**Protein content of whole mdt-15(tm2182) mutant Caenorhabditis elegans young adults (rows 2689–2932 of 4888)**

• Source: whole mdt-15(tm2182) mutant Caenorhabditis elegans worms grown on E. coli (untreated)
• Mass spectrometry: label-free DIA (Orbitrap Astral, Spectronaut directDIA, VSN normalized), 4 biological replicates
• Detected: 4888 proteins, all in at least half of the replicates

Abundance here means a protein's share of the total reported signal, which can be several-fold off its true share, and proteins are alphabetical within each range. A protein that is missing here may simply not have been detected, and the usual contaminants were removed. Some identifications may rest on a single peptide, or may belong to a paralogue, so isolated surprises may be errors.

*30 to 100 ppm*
gene	protein
acox-1.2	Acyl-coenzyme A oxidase acox-1.2
C26C6.9	GOLD domain-containing protein
ccdc-55	Nuclear speckle splicing regulatory protein 1 homolog
CELE_F02E9.10	WD_REPEATS_REGION domain-containing protein
CELE_F07B7.2	Retrotransposon protein
CELE_F52G2.3	RSD-2 N-terminal domain-containing protein
CELE_F53F8.5	SAM domain-containing protein
CELE_F54C9.9	Protein KRI1 homolog
CELE_F57C2.5	Strictosidine synthase conserved region domain-containing protein
CELE_F58B3.6	Interferon-related developmental regulator N-terminal domain-containing protein
CELE_K02C4.5	FCH domain-containing protein
CELE_K11H12.7	Protein sleepless
CELE_T23H2.3	Transcription termination factor 2
CELE_Y39B6A.3	Iron-sulfur cluster assembly 1 homolog, mitochondrial
cni-1	Protein cornichon homolog 1
dao-2	Domain of unknown function DB domain-containing protein
dct-6	Protein dct-6
ddx-46	ATP-dependent RNA helicase
dhs-1	Retinol dehydrogenase 12-like
ecps-1	ECm29 Proteasome adaptor and Scaffold
gstk-1	Glutathione S-transferase kappa 1
hpo-31	CCA tRNA nucleotidyltransferase 1, mitochondrial
hrpf-2	RRM domain-containing protein
htp-2	HORMA domain-containing protein
K10D2.5	Uncharacterized protein K10D2.5
knl-1	Outer kinetochore KNL1 complex subunit knl-1
mdt-6	Mediator of RNA polymerase II transcription subunit 6
mlst-8	Target of rapamycin complex subunit lst8
mrpl-21	Large ribosomal subunit protein bL21m
mrpl-47	Large ribosomal subunit protein uL29m
ned-8	Ubiquitin-like protein NEDD8
nhr-184	Nuclear Hormone Receptor family
nuo-3	NADH dehydrogenase [ubiquinone] 1 alpha subcomplex subunit 6
phip-1	14 kDa phosphohistidine phosphatase-like
prp-17	WD_REPEATS_REGION domain-containing protein
rab-10	Ras-related protein Rab-10
rme-2	EGF-like domain-containing protein
rpb-9	DNA-directed RNA polymerase II subunit rpb-9
rsp-7	Probable splicing factor, arginine/serine-rich 7
sel-13	Zinc finger protein 830
skr-2	Skp1-related protein
srp-6	Serine or cysteine protease inhibitor
ssp-31	Sperm-specific class P protein 31
T09B9.4	Uncharacterized protein T09B9.4
T23G5.2	CRAL-TRIO domain-containing protein T23G5.2
ubxn-4	UBX domain-containing protein 4
ZK795.3	Brix domain-containing protein ZK795.3
znf-622	C2H2-type domain-containing protein

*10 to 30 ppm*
gene	protein
acox-1.1	Acyl-coenzyme A oxidase acox-1.1
adpr-1	WD and tetratricopeptide repeats protein 1
afmd-2	Alpha/beta hydrolase fold-3 domain-containing protein
aly-2	Chromatin target of PRMT1 protein C-terminal domain-containing protein
aman-2	Alpha-mannosidase
ani-2	Anillin-like protein 2
atg-4.1	Cysteine protease atg-4.1
B0024.11	Putative pseudouridine synthase B0024.11
B0281.3	RING-type domain-containing protein
B0303.7	Uncharacterized protein B0303.7
B0513.4	Transposase
bmy-1	Boca/MESD chaperone for YWTD beta-propeller-EGF
C04G6.4	Protein TIC
C04H5.1	Multifunctional methyltransferase subunit TRM112-like protein
C06H5.6	Major facilitator superfamily (MFS) profile domain-containing protein
C08B6.8	Probable oligoribonuclease
C15F1.1	ShKT domain-containing protein
C17G1.2	Uncharacterized protein
C17G10.1	uS12 prolyl 3-hydroxylase
C27F2.9	JmjC domain-containing protein
C29F3.7	CUB-like domain-containing protein
C29F5.1	START domain-containing protein
C37H5.13	Acyl-coenzyme A thioesterase 8
C39E9.8	DUF19 domain-containing protein
C50F2.4	DUF281 domain-containing protein
C56G2.3	Uncharacterized protein C56G2.3
cah-6	Carbonic anhydrase
cas-2	C-CAP/cofactor C-like domain-containing protein
casc-3	Protein CASC3
cebp-1	CCAAT/enhancer-binding protein homolog 1
CELE_D2096.11	GAR domain-containing protein
CELE_F08D12.7	DUF19 domain-containing protein
CELE_F08F8.7	Ribulose-phosphate 3-epimerase
CELE_F09E10.7	DUF4440 domain-containing protein
CELE_F09F7.6	Ferritin
CELE_F12F6.1	BEN domain-containing protein
CELE_F21C10.11	Venom protein
CELE_F28B3.10	Chloride channel protein CLC-d
CELE_F32A5.8	DeHydrogenases, Short chain
CELE_F43C11.7	RING-type domain-containing protein
CELE_F54D11.4	DEK_C domain-containing protein
CELE_F55G11.4	CUB-like domain-containing protein
CELE_F57B10.8	Activator of basal transcription 1
CELE_H35B03.1	START domain-containing protein
CELE_M01H9.3	Expressed conserved protein
CELE_R06C1.4	RRM domain-containing protein
CELE_T02H6.1	WD_REPEATS_REGION domain-containing protein
CELE_T04G9.4	L-aminoadipate-semialdehyde dehydrogenase-phosphopantetheinyl transferase
CELE_T06E6.1	WD repeat-containing protein 74
CELE_T07D3.9	HotDog ACOT-type domain-containing protein
CELE_W01B11.6	Thioredoxin domain-containing protein
CELE_W03D8.8	BAAT/acyl-CoA thioester hydrolase protein
CELE_W05B5.1	Uncharacterized protein
CELE_W05F2.3	Transmembrane protein
CELE_W06B4.2	N-acetyl-D-glucosamine kinase
CELE_W08F4.3	Sigma non-opioid intracellular receptor 1
CELE_Y111B2A.12	WD_REPEATS_REGION domain-containing protein
CELE_Y11D7A.7	Uncharacterized protein
CELE_Y38A10A.7	N-alpha-acetyltransferase 40
CELE_Y39A1A.3	Sjogren's syndrome/scleroderma autoantigen 1 (Autoantigen p27)
CELE_Y45F3A.9	rRNA methyltransferase 1, mitochondrial
CELE_Y45G5AM.3	FBA_2 domain-containing protein
CELE_Y46E12BL.2	Ribosomal RNA-processing protein 12-like conserved domain-containing protein
CELE_Y48C3A.14	DNA topoisomerase
CELE_Y49F6B.2	Fcf2 pre-rRNA processing C-terminal domain-containing protein
CELE_Y53C12A.10	tRNA-uridine aminocarboxypropyltransferase 1
CELE_Y53F4B.18	Amidase domain-containing protein
CELE_Y54E2A.4	Activating signal cointegrator 1 complex subunit 3
CELE_Y54G11A.3	RNA helicase
CELE_Y54G2A.41	BMERB domain-containing protein
CELE_Y61A9LA.10	Bms1-type G domain-containing protein
CELE_Y66D12A.8	STING ER exit protein
CELE_Y71H2AM.6	DNA/pantothenate metabolism flavoprotein C-terminal domain-containing protein
CELE_ZC443.1	NADP-dependent oxidoreductase domain-containing protein
cgr-1	CRAL-TRIO domain-containing protein
cids-1	CID domain-containing protein 1
cks-1	Cyclin-dependent kinases regulatory subunit
clec-68	C-type lectin domain-containing protein
cls-2	Protein CLASP-2
cnb-1	Protein phosphatase 2B regulatory subunit cnb-1
cra-1	N-terminal acetyltransferase B complex subunit NAA25 homolog
ctf-4	Minichromosome loss protein Mcl1 middle region domain-containing protein
D2023.4	Thialysine N-epsilon-acetyltransferase
daf-16	Forkhead box protein O
daf-18	Phosphatidylinositol 3,4,5-trisphosphate 3-phosphatase and dual-specificity protein phosphatase daf-18
dcn-1	Defective in cullin neddylation protein 1
ddx-10	ATP-dependent RNA helicase
dgn-1	Dystroglycan 1
dhp-1	Dihydropyrimidinase 1
dhs-11	Estradiol 17-beta-dehydrogenase 8
dif-1	Protein dif-1
dnj-17	J domain-containing protein
eak-7	MTOR-associated protein MEAK7
eif-2d	SUI1 domain-containing protein
emg-1	Ribosomal RNA small subunit methyltransferase nep-1
exos-2	Exosome complex component RRP4 homolog
f45e12.5	60S ribosomal protein L23
fdps-1	Farnesyl pyrophosphate synthase
gcy-5	Receptor-type guanylate cyclase gcy-5
grd-3	Ground-like domain-containing protein
gsto-1	Glutathione transferase omega-1
gvd-1	Mediator of RNA polymerase II transcription subunit 21
hil-2	Histone H1.2
hpo-6	CUB_2 domain-containing protein
hsp-12.3	SHSP domain-containing protein
hum-5	Myosin IA
ints-11	Integrator complex subunit 11
inx-14	Innexin-14
jmjd-5	Glucosamine 6-phosphate N-acetyltransferase
kcc-2	K+/Cl-Cotransporter
lact-1	Beta-lactamase-related domain-containing protein
lec-11	Galectin
leo-1	RNA polymerase-associated protein LEO1
let-413	Protein Scribble homolog let-413
let-504	NF-kappa-B-activating protein C-terminal domain-containing protein
lgc-13	Neurotransmitter-gated ion-channel ligand-binding domain-containing protein
lin-24	CABIT domain-containing protein
lin-41	Protein lin-41
lmtr-5	Late endosomal/lysosomal adaptor and MAPK and MTOR activator 5
lsm-5	U6 snRNA-associated Sm-like protein LSm5
lys-8	LYSozyme
mage-1	MAGE domain-containing protein
math-14	MATH domain-containing protein
mdt-4	Mediator of RNA polymerase II transcription subunit 4
memi-3	MEiosis-to-MItosis transition associated
mfap-1	Microfibrillar-associated protein 1
mig-22	Chondroitin sulfate synthase mig-22
mmab-1	Cobalamin adenosyltransferase-like domain-containing protein
mnat-1	CDK-activating kinase assembly factor MAT1
moc-1	MoaB/Mog domain-containing protein
mrp-5	Multidrug resistance-associated protein 5
mrps-15	Small ribosomal subunit protein uS15m
mrps-18.c	28S ribosomal protein S18c, mitochondrial
mrps-30	Mitochondrial Ribosomal Protein, Small
mter-4	Mitochondrial transcription termination factor family protein
mtre-1	Uncharacterized protein mtre-1
mtx-2	Metaxin-2 homolog
mut-16	MUTator
ncap-1	NECAP PHear domain-containing protein
ndub-5	NADH dehydrogenase [ubiquinone] 1 beta subcomplex subunit 5, mitochondrial
nol-16	Nucleolar protein 16
npp-11	Nsp1_C domain-containing protein
npp-5	Nuclear pore complex protein 5
nrde-3	Nuclear RNAi defective-3 protein
nsph-4.2	Nematode Specific Peptide family
ooc-5	Torsin-like protein
pat-2	Integrin alpha pat-2
pcm-1	Protein-L-isoaspartate O-methyltransferase
pcs-1	Glutathione gamma-glutamylcysteinyltransferase
pdxk-1	Putative pyridoxal kinase
pho-4	Intestinal acid PHOsphatase
pkc-1	Protein kinase C-like 1B
pmp-4	ABC transporter domain-containing protein
ppfr-4	Serine/threonine-protein phosphatase 4 regulatory subunit ppfr-4
pqn-41	Polyglutamine-repeat protein pqn-41
ptps-1	Putative 6-pyruvoyl tetrahydrobiopterin synthase
puf-5	Pumilio domain-containing protein 5
rcs-1	RING-type domain-containing protein
rmd-1	Regulator of microtubule dynamics protein 1
rsu-1	Ras suppressor protein 1
sart-3	Spliceosome associated factor 3, U4/U6 recycling protein
scb-1	MRG domain-containing protein
scc-3	Cohesin subunit scc-3
scl-2	SCP domain-containing protein
sec-24.2	Yeast SEC homolog
sid-5	Systemic RNA interference defective protein 5
slmp-1	FHA domain-containing protein
smg-2	Regulator of nonsense transcripts 1
snrp-40.1	WD_REPEATS_REGION domain-containing protein
spl-1	Sphingosine-1-phosphate lyase
ssup-72	RNA polymerase II subunit A C-terminal domain phosphatase ssup-72
stc-1	Heat shock 70 kDa protein 13
syf-3	TPR_REGION domain-containing protein
syx-4	Putative syntaxin-4
tag-322	Uncharacterized protein
tap-1	TGF-beta-activated kinase 1 and MAP3K7-binding protein 1
teg-1	GYF domain-containing protein
timm-23	Mitochondrial import inner membrane translocase subunit TIM23
toe-1	HEAT repeat-containing protein 1 homolog
trpp-6	Trafficking protein particle complex subunit 6B
tsr-2	Pre-rRNA-processing protein TSR2 homolog
ttb-1	Transcription initiation factor IIB
ttc-1	TPR_REGION domain-containing protein
ttr-54	Transthyretin-like family protein
ule-1	Chitin-binding type-2 domain-containing protein
ulp-2	Ubiquitin-like protease 2
unc-52	Basement membrane proteoglycan
vps-22	Vacuolar-sorting protein SNF8
vps-26	Vacuolar protein sorting-associated protein 26
wbp-4	U1-type domain-containing protein
Y106G6E.4	Probable 5-formyltetrahydrofolate cyclo-ligase
Y53F4B.39	Beta-lactamase-like protein 2 homolog
ymel-1	ATP-dependent zinc metalloprotease YME1 homolog
ZK632.2	Uncharacterized protein ZK632.2
znf-207	BED-type domain-containing protein
znf-593	Zinc finger protein 593 homolog